## Plasma metabolites of Costa Rican men without metabolic syndrome (untargeted negative-mode LC-MS)

Plasma came from non-smoking adult men without metabolic syndrome. They were drawn from the control arm of a population-based case-control study of myocardial infarction in Costa Rica, and this substudy relates dietary patterns to the circulating metabolome. Small polar and acidic metabolites were profiled by reversed-phase LC-MS in negative ion mode.

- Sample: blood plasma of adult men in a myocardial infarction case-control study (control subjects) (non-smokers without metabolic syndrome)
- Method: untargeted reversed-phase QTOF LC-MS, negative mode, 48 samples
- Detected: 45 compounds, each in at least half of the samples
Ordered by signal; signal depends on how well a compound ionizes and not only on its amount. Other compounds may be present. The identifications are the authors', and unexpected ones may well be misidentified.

3-Methyl-2-oxopentanoic acid; Tryptophan; Phenylalanine; Hippuric acid; Linoleic acid; 2-Hydroxy-3-methylbutyric acid: detected in 43 of 48; cis-Aconitic acid: detected in 42 of 48; Theophylline; Dehydroascorbic acid: detected in 39 of 48; Palmitic acid; Tyrosine: detected in 46 of 48; LPC 16:0; Isoleucine: detected in 42 of 48; Leucine: detected in 42 of 48; Malic acid: detected in 46 of 48; Stearic acid; Uridine: detected in 47 of 48; Cortisol; 3-(4-Hydroxyphenyl)lactic acid; N-Acetylalanine: detected in 47 of 48; 1-Methylxanthine; Histidine: detected in 45 of 48; Methylmalonic acid: detected in 45 of 48; Purine: detected in 33 of 48; Xanthine; Ursodiol: detected in 33 of 48; Salicylic acid; Gulonolactone.
4-Pyridoxic acid; Sebacic acid; Citrulline: detected in 47 of 48; Suberic acid; Cortisone; FA 22:4; 3-Methylxanthine: detected in 42 of 48; Glycocholic acid: detected in 39 of 48; Adipic acid: detected in 46 of 48; Pantothenic acid; 1,3,7-Trimethyluric acid: detected in 42 of 48; Ornithine: detected in 47 of 48; Inosine: detected in 29 of 48; Mandelic acid: detected in 45 of 48; Benzoic acid: detected in 47 of 48; Biliverdin: detected in 44 of 48; Glycolithocholic acid: detected in 29 of 48.

Aromatic amino acids, branched-chain amino acids and their breakdown products 3-methyl-2-oxopentanoic acid and 2-hydroxy-3-methylbutyric acid rank high. Diet leaves a clear mark: hippuric acid comes from gut microbial processing of plant polyphenols and benzoate. Theophylline, methylxanthines and 1,3,7-trimethyluric acid are caffeine metabolites that reflect coffee intake.